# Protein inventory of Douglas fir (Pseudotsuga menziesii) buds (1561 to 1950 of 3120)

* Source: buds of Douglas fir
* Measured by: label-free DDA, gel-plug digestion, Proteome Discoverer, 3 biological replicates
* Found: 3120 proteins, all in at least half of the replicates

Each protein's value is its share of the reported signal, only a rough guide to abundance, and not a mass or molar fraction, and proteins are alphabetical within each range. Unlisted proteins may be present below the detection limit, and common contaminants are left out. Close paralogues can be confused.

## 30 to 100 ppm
probable GPI-anchored adhesin-like protein PGA55 isoform X2 (PSME_00000032-RA); probable protein arginine N-methyltransferase 1 (PSME_00000033-RA); alpha-mannosidase-like (PSME_00000075-RA); DNA polymerase epsilon subunit C (PSME_00000085-RA); pyridoxal biosynthesis protein PDX2 (PSME_00000113-RA); YTH domain-containing family protein 1 isoform X1 (PSME_00000116-RA); CCR4-NOT transcription complex subunit 10-B-like (PSME_00000124-RA); protein RRP45A (PSME_00000128-RA); indole-3-glycerol phosphate synthase, chloroplastic-like (PSME_00000130-RA); probable leucine-rich repeat receptor-like protein kinase At1g35710 (PSME_00000155-RA); translation initiation factor eIF-2B subunit beta isoform X2 (PSME_00000241-RA); PSME_00000323-RA; ribosome biogenesis protein NSA1 (PSME_00000426-RA); ATP-dependent chaperone ClpB (PSME_00000476-RA); proline iminopeptidase (PSME_00000549-RA); catalytic, putative (PSME_00000653-RA); Xyloglucan endotransglucosylase/hydrolase protein A precursor, putative (PSME_00000657-RA); uroporphyrinogen decarboxylase (PSME_00000783-RA); cullin-4 (PSME_00000790-RA); tubulin alpha chain, putative (PSME_00000844-RA); glutathione S-transferase L3-like isoform X1 (PSME_00000862-RA); glutathione S-transferase L3-like isoform X1 (PSME_00000864-RA); Hematological and neurological expressed 1-like protein (PSME_00000876-RA); alcohol dehydrogenase 1-like (PSME_00001074-RA); WD repeat and HMG-box DNA-binding protein 1 (PSME_00001102-RA).
cystatin-1 isoform X1 (PSME_00001141-RA); short-chain dehydrogenase/reductase family protein (PSME_00001427-RA); ATP-dependent Clp protease proteolytic subunit 3, chloroplastic (PSME_00001460-RA); not_annotated (PSME_00001556-RA); cystathionine beta-lyase, putative (PSME_00001725-RA); probable transaldolase (PSME_00001820-RA); ribonucleoprotein, chloroplast, putative (PSME_00001855-RA); heat shock protein 83-like (PSME_00002089-RA); DNA damage-binding protein 1 (PSME_00002123-RA); 60S ribosomal protein L13a-4 (PSME_00002229-RA); dolichyl-diphosphooligosaccharide--protein glycosyltransferase 48 kDa subunit (PSME_00002442-RA); heterogeneous nuclear ribonucleoprotein 1 (PSME_00002450-RA); E3 ubiquitin-protein ligase UPL3-like (PSME_00002631-RA); FCH domain only protein 1-like (PSME_00002667-RA); L-ascorbate oxidase homolog (PSME_00002692-RA); 5-methyltetrahydropteroyltriglutamate--homocysteine methyltransferase 1 (PSME_00002768-RA); symplekin (PSME_00002894-RA); eukaryotic translation initiation factor 2 subunit beta isoform X1 (PSME_00002992-RA); UDP-glucose:glycoprotein glucosyltransferase (PSME_00003124-RA); large subunit GTPase 1 homolog (PSME_00003251-RA); NADH-ubiquinone oxidoreductase 20.9 kDa subunit (PSME_00003658-RA); protein SSUH2 homolog isoform X1 (PSME_00003779-RA); spermidine synthase 1 (PSME_00003876-RA); ABC transporter F family member 3 (PSME_00003972-RA); NAD(P)-binding rossmann-fold protein (PSME_00004028-RA).
polypyrimidine tract-binding protein homolog 3 isoform X1 (PSME_00004056-RA); omega-hydroxypalmitate O-feruloyl transferase (PSME_00004074-RA); translocon-associated protein, beta subunit precursor, putative (PSME_00004120-RA); arginine--tRNA ligase, cytoplasmic (PSME_00004141-RA); probable 26S proteasome non-ATPase regulatory subunit 3 (PSME_00004180-RA); calcium-dependent protein kinase 1-like (PSME_00004199-RA); ferredoxin-dependent glutamate synthase, chloroplastic (PSME_00004227-RA); uninformative (PSME_00004314-RA); 11-beta-hydroxysteroid dehydrogenase 1B (PSME_00004341-RA); aminopeptidase M1 (PSME_00004437-RA); probable bifunctional methylthioribulose-1-phosphate dehydratase/enolase-phosphatase E1 1 (PSME_00004503-RA); protein DCL, chloroplastic-like (PSME_00004521-RA); polyadenylate-binding protein-interacting protein 12-like (PSME_00004553-RA); prohibitin-1, mitochondrial (PSME_00004737-RA); V-type proton ATPase subunit C (PSME_00004839-RA); protein disulfide isomerase-like 1-5 (PSME_00004957-RA); pyruvate dehydrogenase (acetyl-transferring) kinase, mitochondrial (PSME_00005016-RA); ribulose-phosphate 3-epimerase, chloroplastic (PSME_00005255-RA); proteinaceous RNase P 1, chloroplastic/mitochondrial-like (PSME_00005312-RA); actin (PSME_00005334-RA); 40S ribosomal protein S24-1-like (PSME_00005358-RA); NPL4-like protein 1 (PSME_00005413-RA); leucine-rich repeat extensin-like protein 5 (PSME_00005462-RA); long chain acyl-CoA synthetase 4 (PSME_00005472-RA); Asparagine synthetase 3 isoform 3 (PSME_00005603-RA).
eukaryotic translation initiation factor 3 subunit J-like isoform X2 (PSME_00005897-RA); glucose-1-phosphate adenylyltransferase large subunit 1 (PSME_00006238-RA); universal stress protein A-like protein isoform X2 (PSME_00006428-RA); nucleolar and coiled-body phosphoprotein 1-like (PSME_00006462-RA); aldehyde dehydrogenase family 3 member H1 (PSME_00006614-RA); ubiquitin carboxyl-terminal hydrolase 13 isoform X1 (PSME_00006860-RA); caffeoyl-CoA O-methyltransferase (PSME_00006942-RA); uninformative (PSME_00007098-RA); 14-3-3-like protein GF14 iota (PSME_00007175-RA); protein BONZAI 1-like (PSME_00007206-RA); polyribonucleotide nucleotidyltransferase 2, mitochondrial (PSME_00007276-RA); peroxidase 16-like (PSME_00007699-RA); protein atypical group (PSME_00007730-RA); phosphoribulokinase, chloroplastic (PSME_00007880-RA); presequence protease 2, chloroplastic/mitochondrial-like isoform X2 (PSME_00007928-RA); glycerate dehydrogenase isoform X1 (PSME_00007963-RA); 50S ribosomal protein L21 (PSME_00008217-RA); alpha carbonic anhydrase 7-like (PSME_00008265-RA); probable pectinesterase/pectinesterase inhibitor 51 (PSME_00008314-RA); E3 ubiquitin-protein ligase RGLG2 (PSME_00008345-RA); histidine--tRNA ligase (PSME_00008417-RA); dynamin-related protein 3A-like (PSME_00009109-RA); heparanase-like protein 3 isoform X1 (PSME_00009115-RA); Ku80 family protein (PSME_00009134-RA); structural maintenance of chromosomes protein 2-1 (PSME_00009186-RA).
endoplasmic reticulum-Golgi intermediate compartment protein 3 (PSME_00009207-RA); probable glucan 1,3-alpha-glucosidase (PSME_00009246-RA); probable trans-2-enoyl-CoA reductase, mitochondrial (PSME_00009680-RA); amidophosphoribosyltransferase, chloroplastic-like (PSME_00009858-RA); pyruvate dehydrogenase, putative (PSME_00010312-RA); alpha-glucan water dikinase, chloroplastic (PSME_00010362-RA); peptidyl-prolyl cis-trans isomerase FKBP20-1 (PSME_00010397-RA); acyl-CoA-binding domain-containing protein 4 (PSME_00010716-RA); trans-cinnamate 4-monooxygenase (PSME_00010733-RA); DEAD-box ATP-dependent RNA helicase 20 (PSME_00010814-RA); probable prolyl 4-hydroxylase 4 (PSME_00010876-RA); acetolactate synthase 3, chloroplastic (PSME_00011131-RA); not_annotated (PSME_00011165-RA); exosome complex component RRP43-like (PSME_00011217-RA); CBS domain-containing protein CBSCBSPB5 isoform X1 (PSME_00011245-RA); SUN domain-containing protein 3 isoform X1 (PSME_00011426-RA); outer envelope protein 64, mitochondrial (PSME_00011739-RA); prolyl endopeptidase (PSME_00011781-RA); probable methyltransferase PMT9 isoform X1 (PSME_00011927-RA); dicarboxylate transporter 1, chloroplastic-like (PSME_00012047-RA); UPF0481 protein At3g47200-like (PSME_00012125-RA); peroxisomal acyl-coenzyme A oxidase 1 (PSME_00012153-RA); SH3 domain-containing protein isoform 3 (PSME_00012232-RA); HMG1/2-like protein (PSME_00012287-RA); serine carboxypeptidase-like 42 (PSME_00012288-RA).
PSME_00012354-RA; DNA-directed RNA polymerase I subunit rpa49 (PSME_00012408-RA); alpha-glucan phosphorylase, H isozyme-like (PSME_00012516-RA); laccase-13 (PSME_00012649-RA); putative proline--tRNA ligase C19C7.06 (PSME_00012693-RA); photosystem II protein D2 (chloroplast) (PSME_00012989-RA); thioredoxin reductase NTRB-like (PSME_00013075-RA); probable inactive serine/threonine-protein kinase scy1 (PSME_00013198-RA); NADP-dependent malic enzyme (PSME_00013240-RA); chaperonin 60 subunit beta 2, chloroplastic isoform X2 (PSME_00013351-RA); SEC12-like protein 2 (PSME_00013478-RA); 4-alpha-glucanotransferase DPE2 isoform X2 (PSME_00013554-RA); probable hydroxyacylglutathione hydrolase 2, chloroplast-like (PSME_00013870-RA); aspartic proteinase-like protein 2 isoform X1 (PSME_00013967-RA); RNA polymerase II degradation factor 1-like isoform X3 (PSME_00014007-RA); probable carboxylesterase 15 (PSME_00014224-RA); alpha-dioxygenase 1-like (PSME_00014323-RA); ATPase 10, plasma membrane-type (PSME_00014395-RA); polyadenylate-binding protein RBP47B' isoform X2 (PSME_00014444-RA); protein argonaute 2-like (PSME_00014451-RA); thioredoxin O1, mitochondrial-like isoform X1 (PSME_00014878-RA); casein kinase I isoform delta-like (PSME_00014907-RA); Eukaryotic aspartyl protease family protein, putative isoform 1 (PSME_00014939-RA); villin-3 (PSME_00015000-RA); PSME_00015004-RA.
glutamate synthase 1 (PSME_00015181-RA); DNA-binding family protein (PSME_00015272-RA); small heat shock protein, chloroplastic-like (PSME_00015517-RA); probable N-acetyl-gamma-glutamyl-phosphate reductase, chloroplastic (PSME_00015539-RA); FACT complex subunit SSRP1 (PSME_00015976-RA); deSI-like protein At4g17486 (PSME_00016293-RA); ribosome maturation protein SBDS (PSME_00016393-RA); PSME_00016490-RA; electron transporter, putative (PSME_00016521-RA); pantothenate kinase 2 isoform X1 (PSME_00016590-RA); not_annotated (PSME_00016678-RA); ran-binding protein 1 homolog b (PSME_00016703-RA); alpha-1,4 glucan phosphorylase L-2 isozyme, chloroplastic/amyloplastic (PSME_00016743-RA); dynamin-related protein 3A (PSME_00017177-RA); alpha-galactosidase/alpha-n-acetylgalactosaminidase, putative (PSME_00017189-RA); uncharacterized GPI-anchored protein At1g61900-like (PSME_00017219-RA); acyl-CoA-binding domain-containing protein 4-like isoform X2 (PSME_00017913-RA); programmed cell death protein 4-like (PSME_00018060-RA); eukaryotic translation initiation factor 1A (PSME_00018200-RA); probable carboxylesterase 15 (PSME_00018406-RA); (DL)-glycerol-3-phosphatase 2 isoform X1 (PSME_00018556-RA); 40S ribosomal protein S10-like (PSME_00018579-RA); 40S ribosomal protein S25-2-like (PSME_00018601-RA); thioredoxin reductase NTRB-like (PSME_00018648-RA); ATP-dependent Clp protease proteolytic subunit 2, mitochondrial-like (PSME_00018691-RA).
WEB family protein At3g02930, chloroplastic (PSME_00019300-RA); DEAD-box ATP-dependent RNA helicase 8 (PSME_00019301-RA); Gibberellin-regulated family protein, putative (PSME_00019371-RA); cyprosin (PSME_00019416-RA); protein WEAK CHLOROPLAST MOVEMENT UNDER BLUE LIGHT 1-like (PSME_00019474-RA); putative eukaryotic translation initiation factor 5-2 (PSME_00019484-RA); guanine nucleotide-binding protein subunit beta-2 (PSME_00019641-RA); BSD domain-containing protein, putative isoform 1 (PSME_00019645-RA); endoribonuclease Dicer homolog 2a-like isoform X5 (PSME_00019846-RA); lipase-like PAD4 (PSME_00019854-RA); vesicle-associated protein 4-1 (PSME_00019862-RA); tRNA (guanine-N(7)-)-methyltransferase (PSME_00019896-RA); serine/arginine-rich-splicing factor SR34-like (PSME_00019984-RA); protein MTL1-like (PSME_00020082-RA); putative glucose-6-phosphate 1-epimerase (PSME_00020210-RA); uridine kinase-like protein 1, chloroplastic (PSME_00020288-RA); uridine kinase-like protein 1, chloroplastic isoform X2 (PSME_00020289-RA); syntaxin-22 (PSME_00020335-RA); Neutral/alkaline non-lysosomal ceramidase isoform 2 (PSME_00020361-RA); aquaporin PIP1-3-like (PSME_00020438-RA); O-fucosyltransferase family protein (PSME_00020472-RA); protein TONNEAU 1a (PSME_00020645-RA); ATP-dependent Clp protease proteolytic subunit-related protein 3, chloroplastic (PSME_00020790-RA); dnaJ homolog subfamily C member 2 (PSME_00020871-RA); random slug protein 5-like (PSME_00020973-RA).
phosphoribosylformylglycinamidine cyclo-ligase, chloroplastic/mitochondrial (PSME_00021145-RA); PSME_00021393-RA; uridylyltransferase-related family protein (PSME_00021405-RA); PSME_00021432-RA; cytochrome b5 (PSME_00021528-RA); Defensin MtDef4.4 (PSME_00021747-RA); pectinesterase 31 (PSME_00022123-RA); 2-oxoglutarate (2OG) and Fe(II)-dependent oxygenase superfamily protei (PSME_00022277-RA); beta-hexosaminidase 2 (PSME_00022629-RA); ATP-dependent Clp protease proteolytic subunit 6, chloroplastic (PSME_00022661-RA); bifunctional aspartate aminotransferase and glutamate/aspartate-prephenate aminotransferase-like (PSME_00022726-RA); neutral ceramidase-like isoform X3 (PSME_00022836-RA); ABC transporter B family member 15-like (PSME_00023028-RA); vacuolar protein sorting-associated protein 4-like (PSME_00023257-RA); copper chaperone for superoxide dismutase, chloroplastic isoform X1 (PSME_00023313-RA); copper chaperone for superoxide dismutase, chloroplastic (PSME_00023315-RA); PSME_00023538-RA; acetyl-CoA carboxylase 1-like (PSME_00023803-RA); serine/threonine-protein kinase SAPK1 isoform X2 (PSME_00023822-RA); GDSL esterase/lipase At5g03610 (PSME_00023871-RA); homoserine kinase (PSME_00023958-RA); flavoprotein (PSME_00024107-RA); non-specific lipid-transfer protein 3-like (PSME_00024122-RA); mucin-19-like isoform X2 (PSME_00024263-RA); protein arginine N-methyltransferase PRMT10 (PSME_00024357-RA).
E3 ubiquitin-protein ligase ORTHRUS 2 isoform X1 (PSME_00024386-RA); proline-rich receptor-like protein kinase PERK15 (PSME_00024393-RA); LOW QUALITY PROTEIN: serine carboxypeptidase 2-like (PSME_00024729-RA); calcium-dependent phosphotriesterase superfamily protein (PSME_00024970-RA); leucine--tRNA ligase, cytoplasmic (PSME_00025010-RA); subtilisin-like protease isoform X2 (PSME_00025045-RA); adenine nucleotide transporter BT1, chloroplastic/mitochondrial (PSME_00025177-RA); Mitochondrial glycoprotein family protein, putative isoform 1 (PSME_00025182-RA); succinate dehydrogenase subunit 5, mitochondrial (PSME_00025367-RA); vacuolar protein sorting-associated protein 32 homolog 2-like (PSME_00025641-RA); CTP synthase-like isoform X1 (PSME_00025818-RA); internal alternative NAD(P)H-ubiquinone oxidoreductase A1, mitochondrial-like (PSME_00025842-RA); glyceraldehyde-3-phosphate dehydrogenase B, chloroplastic (PSME_00026033-RA); fimbrin-2 (PSME_00026098-RA); 1,4-dihydroxy-2-naphthoyl-CoA thioesterase 1-like (PSME_00026233-RA); leucine-rich repeat extensin-like protein 4 (PSME_00026301-RA); protein IQ-DOMAIN 31-like (PSME_00026337-RA); S-adenosylmethionine synthase 5 (PSME_00026579-RA); not_annotated (PSME_00026591-RA); ERAD-associated E3 ubiquitin-protein ligase component HRD3A (PSME_00026655-RA); Multimeric translocon complex in the outer envelope membrane 132 (PSME_00026748-RA); bifunctional monothiol glutaredoxin-S16, chloroplastic (PSME_00026888-RA); transmembrane emp24 domain-containing protein p24delta3 (PSME_00027005-RA); extensin-2 isoform X1 (PSME_00027010-RA); glucan endo-1,3-beta-glucosidase 3 isoform X2 (PSME_00027043-RA).
RNA-binding protein 47-like (PSME_00027127-RA); fructose-1,6-bisphosphatase, chloroplastic (PSME_00027664-RA); syntaxin-132 (PSME_00027789-RA); amidase 1-like isoform X1 (PSME_00027843-RA); outer envelope pore protein 16-2, chloroplastic-like isoform X2 (PSME_00028051-RA); lysosomal Pro-X carboxypeptidase isoform X1 (PSME_00028527-RA); 60S ribosomal protein L38 (PSME_00028583-RA); TIP41-like protein isoform X1 (PSME_00028689-RA); probable methyltransferase PMT26 (PSME_00028770-RA); Zinc finger protein, putative (PSME_00028795-RA); signal recognition particle subunit SRP68 (PSME_00029091-RA); lipoxygenase 6, chloroplastic (PSME_00029376-RA); Glycosyl hydrolase of Uncharacterized protein function (DUF1680), putative isoform 1 (PSME_00029410-RA); nifU-like N-terminal domain-containing protein (PSME_00029681-RA); momilactone A synthase-like (PSME_00030167-RA); probable aquaporin PIP2-8 (PSME_00030232-RA); organellar oligopeptidase A (PSME_00030563-RA); developmentally-regulated G-protein 2 (PSME_00030715-RA); probable carboxylesterase 8-like (PSME_00030838-RA); peroxidase 12-like (PSME_00031056-RA); protein EARLY RESPONSIVE TO DEHYDRATION 15-like (PSME_00031210-RA); mitochondrial aldehyde dehydrogenase family protein (PSME_00031225-RA); probable aldo-keto reductase 1-like (PSME_00031342-RA); heat shock 70 kDa protein, mitochondrial-like (PSME_00031614-RA); major allergen Pru ar 1 (PSME_00032016-RA).
50S ribosomal protein L13, chloroplastic (PSME_00032222-RA); mitochondrial import inner membrane translocase subunit TIM44-2 (PSME_00032288-RA); Elongation factor Ts (PSME_00032632-RA); aldose 1-epimerase-like (PSME_00032897-RA); cytosolic Fe-S cluster assembly factor NBP35 (PSME_00032929-RA); ribulose-phosphate 3-epimerase, cytoplasmic isoform (PSME_00032957-RA); BSD domain-containing protein 1-like (PSME_00033328-RA); uridine kinase-like protein 1, chloroplastic (PSME_00033844-RA); thiamine biosynthetic bifunctional enzyme TH1, chloroplastic isoform X2 (PSME_00034024-RA); nodal modulator 3 (PSME_00034116-RA); dnaJ protein P58IPK homolog (PSME_00034275-RA); uracil phosphoribosyltransferase (PSME_00034437-RA); nicastrin (PSME_00034549-RA); serine/threonine-protein phosphatase PP1 isoform X1 (PSME_00034584-RA); probable methyltransferase PMT17 isoform X1 (PSME_00034626-RA); probable methyltransferase PMT18 isoform X2 (PSME_00034627-RA); signal recognition particle subunit SRP72 (PSME_00034630-RA); dolichyl-diphosphooligosaccharide--protein glycosyltransferase subunit STT3B (PSME_00034634-RA); DEAD-box ATP-dependent RNA helicase 2 (PSME_00034714-RA); protein phosphatase methylesterase 1 isoform X2 (PSME_00034752-RA); probable protein kinase At2g41970 (PSME_00034982-RA); probable protein kinase At2g41970 (PSME_00034983-RA); ELAV-like protein 1 isoform X2 (PSME_00035113-RA); microtubule-associated protein RP/EB family member 1B-like (PSME_00035376-RA); ubiquitin-like modifier-activating enzyme 5 isoform X1 (PSME_00035440-RA).
probable linoleate 9S-lipoxygenase 5 (PSME_00035579-RA); Calmodulin-binding protein isoform 1 (PSME_00035741-RA); importin subunit beta-1 (PSME_00036090-RA); basic 7S globulin-like (PSME_00036307-RA); dnaJ homolog subfamily B member 13-like (PSME_00036347-RA); phosphoglycerate mutase (PSME_00036591-RA); ureidoglycolate hydrolase (PSME_00036653-RA); putative amidase C869.01-like isoform X3 (PSME_00036672-RA); photosystem I P700 apoprotein A1 (chloroplast) (PSME_00036883-RA); D-amino-acid transaminase, chloroplastic (PSME_00037078-RA); fructose-bisphosphate aldolase class-II protein (PSME_00037112-RA); probable ADP-ribosylation factor GTPase-activating protein AGD8 (PSME_00037603-RA); small glutamine-rich tetratricopeptide repeat-containing protein-like (PSME_00037608-RA); 50S ribosomal protein HLP, mitochondrial (PSME_00037658-RA); Xylem bark cysteine peptidase 3 isoform 1 (PSME_00037911-RA); serine/threonine-protein kinase SRK2E isoform X2 (PSME_00037989-RA); actin-101-like isoform X1 (PSME_00038097-RA); BON1-associated protein 2 (PSME_00038507-RA); alpha-soluble NSF attachment protein-like (PSME_00039135-RA); xylulose kinase-like isoform X3 (PSME_00039505-RA); putative clathrin assembly protein At2g25430 (PSME_00039551-RA); PSME_00039570-RA; protein ELC-like (PSME_00040080-RA); thioredoxin domain-containing protein 9 homolog (PSME_00040504-RA); ras-related protein RABA1f (PSME_00040542-RA).
clavaminate synthase-like protein At3g21360 (PSME_00041041-RA); Glycerol-3-phosphate acyltransferase 6 (PSME_00041112-RA); glyoxylate/succinic semialdehyde reductase 2, chloroplastic (PSME_00041350-RA); histone H2B.9-like (PSME_00041359-RA); LOW QUALITY PROTEIN: glutamate decarboxylase (PSME_00041799-RA); probable histone H2B.3 (PSME_00041882-RA); heterogeneous nuclear ribonucleoprotein U-like protein 1 isoform X1 (PSME_00041931-RA); NAD-dependent malic enzyme 62 kDa isoform, mitochondrial (PSME_00042061-RA); ras-related protein RABH1e-like (PSME_00042189-RA); Flavonol synthase (PSME_00042705-RA); photosystem I reaction center subunit XI, chloroplastic (PSME_00042744-RA); putative 3,4-dihydroxy-2-butanone kinase (PSME_00042848-RA); FAS-associated factor 2 (PSME_00042934-RA); acyl-coenzyme A oxidase 3, peroxisomal-like (PSME_00042988-RA); ras-related protein RABA5c-like (PSME_00043197-RA); DCD domain protein, putative isoform 2 (PSME_00043523-RA); chromo domain-containing protein LHP1 (PSME_00044558-RA); benzyl alcohol O-benzoyltransferase (PSME_00044839-RA); extensin-2 isoform X1 (PSME_00044840-RA); GDSL esterase/lipase At1g09390 (PSME_00044855-RA); MLP-like protein 423 (PSME_00044951-RA); probable aldo-keto reductase 4 (PSME_00045024-RA); 40S ribosomal protein S18 (PSME_00045635-RA); BAH and coiled-coil domain-containing protein 1-like (PSME_00045898-RA); Ketose-bisphosphate aldolase class-II family protein isoform 1 (PSME_00045996-RA).
DEAD-box ATP-dependent RNA helicase 24-like (PSME_00046222-RA); urease (PSME_00046769-RA); cell division cycle 5-like protein (PSME_00046864-RA); LOW QUALITY PROTEIN: GDSL esterase/lipase At4g01130 (PSME_00047648-RA); tRNA pseudouridine synthase A, mitochondrial-like (PSME_00048393-RA); peroxiredoxin-2F, mitochondrial isoform X1 (PSME_00048485-RA); probable polyamine oxidase 5 (PSME_00048731-RA); putative methyltransferase DDB_G0268948 (PSME_00048747-RA); probable methyltransferase PMT3 (PSME_00049036-RA); allene oxide synthase, chloroplastic-like (PSME_00049267-RA); AP-4 complex subunit epsilon isoform X1 (PSME_00049627-RA); nuclear pore complex protein NUP93A (PSME_00049880-RA); Sar1-family small GTPase (PSME_00050248-RA); pyruvate dehydrogenase E1 component subunit alpha-3, chloroplastic (PSME_00050287-RA); thioredoxin F-type, chloroplastic-like (PSME_00050308-RA); photosystem I reaction center subunit VI, chloroplastic (PSME_00050341-RA); probable histone H2A.3-like isoform 1 (PSME_00050693-RA); profilin-2 (PSME_00050777-RA); L-lactate dehydrogenase A-like (PSME_00051893-RA); expansin-A10 (PSME_00052223-RA); germin-like protein subfamily 1 member 1 (PSME_00052359-RA); scopoletin glucosyltransferase (PSME_00052472-RA); zerumbone synthase (PSME_00052572-RA); cysteine-rich receptor-like protein kinase 10 (PSME_00052770-RA); elongation factor Tu, chloroplastic-like (PSME_00052854-RA).
neurofilament heavy polypeptide-like (PSME_00053056-RA); DNA-binding family protein (PSME_00053272-RA); PSME_00053409-RA; Nucleic acid-binding, OB-fold-like protein (PSME_00053816-RA); Late embryogenesis abundant protein-related / LEA protein-related, putative (PSME_00054207-RA); red chlorophyll catabolite reductase (PSME_00055415-RA); fruit protein pKIWI501-like (PSME_00055424-RA); blue copper protein-like (PSME_00055509-RA); fibrous sheath CABYR-binding protein-like isoform X2 (PSME_00055512-RA); 50S ribosomal protein L31, chloroplastic (PSME_00055723-RA); translocase of chloroplast 120, chloroplastic-like isoform X1 (PSME_00056175-RA); dirigent protein 22-like (PSME_00056544-RA); ataxin-3 homolog isoform X2 (PSME_00056584-RA); alpha-1,4-glucan-protein synthase (PSME_00056929-RA); glyceraldehyde-3-phosphate dehydrogenase B (PSME_00057169-RA).